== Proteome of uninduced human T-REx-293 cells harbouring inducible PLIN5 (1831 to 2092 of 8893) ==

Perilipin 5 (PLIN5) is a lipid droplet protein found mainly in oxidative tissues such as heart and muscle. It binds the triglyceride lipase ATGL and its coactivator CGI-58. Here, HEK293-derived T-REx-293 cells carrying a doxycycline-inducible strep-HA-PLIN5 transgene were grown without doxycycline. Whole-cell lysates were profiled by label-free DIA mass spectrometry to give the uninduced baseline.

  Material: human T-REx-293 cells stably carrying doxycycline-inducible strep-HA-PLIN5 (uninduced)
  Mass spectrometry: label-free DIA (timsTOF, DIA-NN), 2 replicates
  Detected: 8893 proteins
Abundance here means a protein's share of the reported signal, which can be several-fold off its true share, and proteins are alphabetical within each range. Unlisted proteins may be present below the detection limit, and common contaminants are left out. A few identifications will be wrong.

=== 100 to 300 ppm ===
ATP-binding cassette sub-family B member 10, mitochondrial (ABCB10); Long-chain-fatty-acid--CoA ligase 4 (ACSL4); Adenosine kinase (ADK); Type-1 angiotensin II receptor-associated protein (AGTRAP); Annexin A1 (ANXA1); AP-1 complex subunit sigma-1A (AP1S1); AP-3 complex subunit sigma-1 (AP3S1); Rho guanine nucleotide exchange factor 2 (ARHGEF2); Armadillo repeat-containing protein 5 (ARMC5); V-type proton ATPase subunit H (ATP6V1H); Protein BUD31 homolog (BUD31).
CDK2-associated and cullin domain-containing protein 1 (CACUL1); Caldesmon (CALD1); Calcium/calmodulin-dependent protein kinase type II subunit beta (CAMK2B/CAMK2G/CAMK2D); Peripheral plasma membrane protein CASK (CASK); Calpastatin (CAST); Catalase (CAT); Coiled-coil domain-containing protein 6 (CCDC6); Parafibromin (CDC73); Chromosome alignment-maintaining phosphoprotein 1 (CHAMP1); Clathrin light chain B (CLTB); Coronin-1B (CORO1B).
Coronin-7 (CORO7); Probable serine carboxypeptidase CPVL (CPVL); Casein kinase I isoform alpha (CSNK1A1); Cleavage stimulation factor subunit 3 (CSTF3); Spliceosome-associated protein CWC15 homolog (CWC15); Cytochrome b-245 light chain (CYBA); Cytoplasmic FMR1-interacting protein 1 (CYFIP1); CYFIP-related Rac1 interactor B (CYRIB); Probable ATP-dependent RNA helicase DDX20 (DDX20); Derlin-1 (DERL1); Exosome complex exonuclease RRP44 (DIS3).
Desmoplakin (DSP); Proteasome adapter and scaffold protein ECM29 (ECPAS); EF-hand domain-containing protein D2 (EFHD2); Eukaryotic translation initiation factor 1b (EIF1B/EIF1); Interferon-induced, double-stranded RNA-activated protein kinase (EIF2AK2); Exosome complex component RRP4 (EXOSC2); Exosome complex component RRP46 (EXOSC5); Exosome complex component RRP43 (EXOSC8); Protein FAM171B (FAM171B); F-box only protein 38 (FBXO38); F-box/WD repeat-containing protein 11 (FBXW11/BTRC).
Peptidyl-prolyl cis-trans isomerase FKBP5 (FKBP5); Protein FRG1 (FRG1); Ferritin heavy chain (FTH1); Galactokinase (GALK1); Gem-associated protein 4 (GEMIN4); Guanine nucleotide-binding protein G(i) subunit alpha-1 (GNAI1); Glucosamine-6-phosphate deaminase 1 (GNPDA1); Golgi phosphoprotein 3 (GOLPH3); Glyoxylate reductase/hydroxypyruvate reductase (GRHPR); 2-hydroxyacyl-CoA lyase 1 (HACL1); Haloacid dehalogenase-like hydrolase domain-containing 5 (HDHD5).
Probable helicase with zinc finger domain (HELZ); Isopentenyl-diphosphate Delta-isomerase 1 (IDI1); Importin-9 (IPO9); IST1 homolog (IST1); Lysine-specific demethylase 2A (KDM2A); Alpha-ketoglutarate dehydrogenase component 4 (KGD4); Chromosome-associated kinesin KIF4A (KIF4A); Lysophosphatidylcholine acyltransferase 1 (LPCAT1); Leucine zipper protein 1 (LUZP1); Microtubule-associated protein 1B (MAP1B); 7SK snRNA methylphosphate capping enzyme (MEPCE).
ATPase MORC2 (MORC2); Helicase MOV-10 (MOV10); Large ribosomal subunit protein uL4m (MRPL4); RNA-binding protein Musashi homolog 2 (MSI2); Myotrophin (MTPN); Unconventional myosin-VI (MYO6); Condensin complex subunit 1 (NCAPD2); Nuclear receptor coactivator 5 (NCOA5); Nicastrin (NCSTN); NADH dehydrogenase [ubiquinone] 1 alpha subcomplex subunit 12 (NDUFA12); NADH dehydrogenase [ubiquinone] 1 alpha subcomplex subunit 2 (NDUFA2).
Cytochrome c oxidase subunit NDUFA4 (NDUFA4); NADH dehydrogenase [ubiquinone] iron-sulfur protein 5 (NDUFS5); NHL repeat-containing protein 2 (NHLRC2); Protein NipSnap homolog 1 (NIPSNAP1); Protein NipSnap homolog 2 (NIPSNAP2); Omega-amidase NIT2 (NIT2); Nucleoside diphosphate kinase 3 (NME3); Nucleolar protein 11 (NOL11); H/ACA ribonucleoprotein complex subunit 3 (NOP10); Ribosome biogenesis protein NOP53 (NOP53); Nuclear receptor-binding protein (NRBP1).
Nuclear ubiquitous casein and cyclin-dependent kinase substrate 1 (NUCKS1); FMR1-interacting protein NUFIP2 (NUFIP2); Nuclear transport factor 2 (NUTF2); Serine/threonine-protein kinase PAK 2 (PAK2); Mitochondrial import inner membrane translocase subunit TIM16 (PAM16); Poly(A) polymerase alpha (PAPOLA); Pterin-4-alpha-carbinolamine dehydratase (PCBD1); Protein pelota homolog (PELO); Xaa-Arg dipeptidase (PM20D2); Phosphomannomutase 2 (PMM2); DNA polymerase delta catalytic subunit (POLD1).
DNA-directed RNA polymerase II subunit RPB1 (POLR2A); DNA-directed RNA polymerase II subunit RPB2 (POLR2B); DNA-directed RNA polymerase III subunit RPC6 (POLR3F); Peptidyl-prolyl cis-trans isomerase D (PPID); Peptidyl-prolyl cis-trans isomerase-like 4 (PPIL4); Protein phosphatase methylesterase 1 (PPME1); Protein phosphatase 1 regulatory subunit 7 (PPP1R7); Serine/threonine-protein phosphatase 4 catalytic subunit (PPP4C); DNA primase large subunit (PRIM2); 5'-AMP-activated protein kinase subunit gamma-1 (PRKAG1); Endothelial protein C receptor (PROCR).
Pre-mRNA-splicing factor 38A (PRPF38A); U4/U6 small nuclear ribonucleoprotein Prp4 (PRPF4); Protein PRRC2C (PRRC2C); 26S proteasome non-ATPase regulatory subunit 8 (PSMD8); Phosphoserine phosphatase (PSPH); Pseudouridylate synthase 7 homolog (PUS7); KH domain-containing RNA-binding protein QKI (QKI); Ras-related protein Rab-5A (RAB5A); Ras-related protein Rab-9A (RAB9A); Pre-mRNA-splicing factor RBM22 (RBM22); RNA 3'-terminal phosphate cyclase-like protein (RCL1).
ATP-dependent DNA helicase Q1 (RECQL); RNA polymerase II-associated protein 3 (RPAP3); Regulation of nuclear pre-mRNA domain-containing protein 1A (RPRD1A); NAD(P)H oxidoreductase RTN4IP1, mitochondrial (RTN4IP1); Sec1 family domain-containing protein 1 (SCFD1); Translocation protein SEC62 (SEC62); Sentrin-specific protease 3 (SENP3); Leukocyte elastase inhibitor (SERPINB1); SH3 domain-binding glutamic acid-rich-like protein 3 (SH3BGRL3); Superkiller complex protein 3 (SKIC3); Mitochondrial dicarboxylate carrier (SLC25A10).
Mitochondrial thiamine pyrophosphate carrier (SLC25A19); Stromal membrane-associated protein 1 (SMAP1); SWI/SNF complex subunit SMARCC2 (SMARCC2); SWI/SNF-related matrix-associated actin-dependent regulator of chromatin subfamily E member 1 (SMARCE1); Sorting nexin-2 (SNX2); Sorting nexin-4 (SNX4); Sterol O-acyltransferase 1 (SOAT1); Protein spinster homolog 1 (SPNS1); Signal recognition particle subunit SRP54 (SRP54); Signal recognition particle receptor subunit alpha (SRPRA); Signal transducing adapter molecule 1 (STAM).
Dolichyl-diphosphooligosaccharide--protein glycosyltransferase subunit STT3B (STT3B); Small ubiquitin-related modifier 1 (SUMO1); Transcription elongation factor SPT6 (SUPT6H); Transforming acidic coiled-coil-containing protein 3 (TACC3); Threonine--tRNA ligase, mitochondrial (TARS2); Tax1-binding protein 3 (TAX1BP3); FAST kinase domain-containing protein 4 (TBRG4); THO complex subunit 5 (THOC5); THO complex subunit 6 (THOC6); THUMP domain-containing protein 1 (THUMPD1); Mitochondrial import receptor subunit TOM7 homolog (TOMM7).
Tripeptidyl-peptidase 2 (TPP2); Trafficking protein particle complex subunit 11 (TRAPPC11); tRNA-splicing endonuclease subunit Sen2 (TSEN2); Ubiquitin-conjugating enzyme E2 T (UBE2T); Ubiquitin-like protein 4A (UBL4A); Ubiquitin-like domain-containing CTD phosphatase 1 (UBLCP1); Ubiquitin-fold modifier-conjugating enzyme 1 (UFC1); Ubiquitin-fold modifier 1 (UFM1); Uridine 5'-monophosphate synthase (UMPS); Cytochrome b-c1 complex subunit 9 (UQCR10); Ubiquitin carboxyl-terminal hydrolase 33 (USP33).
Small subunit processome component 20 homolog (UTP20); Vesicle-associated membrane protein 7 (VAMP7); Vesicle-associated membrane protein 8 (VAMP8); WW domain-binding protein 2 (WBP2); WD repeat-containing protein 5 (WDR5); Pre-mRNA-splicing regulator WTAP (WTAP); Exportin-T (XPOT); Threonylcarbamoyl-AMP synthase (YRDC); E3 ubiquitin-protein ligase ZNF598 (ZNF598); Zinc finger Ran-binding domain-containing protein 2 (ZRANB2).

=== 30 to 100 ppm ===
Protein AAR2 homolog (AAR2); Palmitoyl-protein thioesterase ABHD10, mitochondrial (ABHD10); Actin-related protein 10 (ACTR10); Arf-GAP domain and FG repeat-containing protein 1 (AGFG1); CD166 antigen (ALCAM); RNA demethylase ALKBH5 (ALKBH5); AP-2 complex subunit sigma (AP2S1); ASNSD1 upstream open reading frame protein (ASDURF); Sodium/potassium-transporting ATPase subunit beta-1 (ATP1B1); Renin receptor (ATP6AP2); BRISC and BRCA1-A complex member 1 (BABAM1); Calcium-binding protein 39-like (CAB39L); Chromatin assembly factor 1 subunit A (CHAF1A); Protein cholesin (CHLSN).
Putative lipid scramblase CLPTM1 (CLPTM1); Centrobin (CNTROB); Cleavage and polyadenylation specificity factor subunit 1 (CPSF1); Cullin-2 (CUL2); Disks large homolog 1 (DLG1); DnaJ homolog subfamily C member 11 (DNAJC11); 2-(3-amino-3-carboxypropyl)histidine synthase subunit 2 (DPH2); Translation initiation factor eIF2B subunit beta (EIF2B2); Eukaryotic translation initiation factor 4 gamma 3 (EIF4G3); Protein 4.1 (EPB41); Exosome complex component RRP42 (EXOSC7); Oxaloacetate tautomerase FAHD1, mitochondrial (FAHD1); Fanconi anemia group I protein (FANCI); Peptidyl-prolyl cis-trans isomerase FKBP11 (FKBP11).
Flotillin-2 (FLOT2); Ras GTPase-activating protein-binding protein 2 (G3BP2); GRB10-interacting GYF protein 2 (GIGYF2); Glomulin (GLMN); Glycerol-3-phosphate dehydrogenase, mitochondrial (GPD2); Glutathione S-transferase P (GSTP1); Guanylate kinase (GUK1); Lymphoid-specific helicase (HELLS); High mobility group nucleosome-binding domain-containing protein 5 (HMGN5); Putative heat shock protein HSP 90-beta 4 (HSP90AB4P); Importin-8 (IPO8); Immunity-related GTPase family Q protein (IRGQ); Leucine-rich repeat-containing protein 49 (LRRC49); Macoilin (MACO1).
Lysosomal alpha-mannosidase (MAN2B1); Large ribosomal subunit protein uL14m (MRPL14); Small ribosomal subunit protein mS40 (MRPS18B); Metaxin-2 (MTX2); Unconventional myosin-Ic (MYO1C); NADH dehydrogenase [ubiquinone] iron-sulfur protein 6, mitochondrial (NDUFS6); NIF3-like protein 1 (NIF3L1); NudC domain-containing protein 2 (NUDCD2); Oxidized purine nucleoside triphosphate hydrolase (NUDT1); 2-oxoglutarate dehydrogenase complex component E1 (OGDH); Prolyl 4-hydroxylase subunit alpha-1 (P4HA1); Protein PALS2 (PALS2); Peroxisomal membrane protein PEX14 (PEX14); Membrane-associated tyrosine- and threonine-specific cdc2-inhibitory kinase (PKMYT1).
Phospholipase A-2-activating protein (PLAA); Ribonucleases P/MRP protein subunit POP1 (POP1); NADPH--cytochrome P450 reductase (POR); PRA1 family protein 2 (PRAF2); 26S proteasome non-ATPase regulatory subunit 14 (PSMD14); Rab-3A-interacting protein (RAB3IP); 2-iminobutanoate/2-iminopropanoate deaminase (RIDA); Serine/threonine-protein kinase RIO2 (RIOK2); E3 ubiquitin-protein ligase RNF126 (RNF126); Ribosomal protein uL24-like (RPL26L1); Secretory carrier-associated membrane protein 2 (SCAMP2); Protein SDA1 homolog (SDAD1); Splicing factor, suppressor of white-apricot homolog (SFSWAP); Metal cation symporter ZIP14 (SLC39A14).
Synaptosomal-associated protein 23 (SNAP23); Signal peptidase complex subunit 3 (SPCS3); Cohesin subunit SA-2 (STAG2); STING ER exit protein (STEEP1); Transmembrane 9 superfamily member 4 (TM9SF4); Transmembrane protein 201 (TMEM201); Transportin-3 (TNPO3); Trinucleotide repeat-containing gene 6B protein (TNRC6B); Translin-associated protein X (TSNAX); UBX domain-containing protein 7 (UBXN7); UTP--glucose-1-phosphate uridylyltransferase (UGP2); Vitamin K epoxide reductase complex subunit 1-like protein 1 (VKORC1L1); Vacuolar protein-sorting-associated protein 25 (VPS25); Serine/threonine-protein kinase WNK1 (WNK1).
Pre-mRNA-splicing factor SYF1 (XAB2); YTH domain-containing protein 1 (YTHDC1); Zinc finger protein ZPR1 (ZPR1).